# Pseudomonas aeruginosa PA14_24610 Putative hydrolase

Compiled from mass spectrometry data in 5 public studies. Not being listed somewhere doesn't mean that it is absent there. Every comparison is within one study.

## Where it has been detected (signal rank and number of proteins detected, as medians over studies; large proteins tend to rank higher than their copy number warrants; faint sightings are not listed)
pellicle biofilm: rank 290 of 1800 (1 study)
cultured cells: rank 960 of 2700 (5 studies, 620 to 1800)

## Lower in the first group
Pseudomonas aeruginosa UCBPP-PA14 cells in MOPS minimal medium | nutrient-replete growth vs 48 h nitrogen starvation | 1.9-fold (n=4)